## Sus scrofa Cytosolic carboxypeptidase 1 (AGTPBP1)

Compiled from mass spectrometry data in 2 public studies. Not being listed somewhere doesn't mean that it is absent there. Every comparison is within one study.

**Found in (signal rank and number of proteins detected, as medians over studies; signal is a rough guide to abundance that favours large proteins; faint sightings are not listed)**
caudate nucleus	rank 2200 of 5100 (1 study)
cerebral cortex	rank 2800 of 4600 (1 study)
pancreatic ductal organoids	rank 5000 of 8300 (1 study)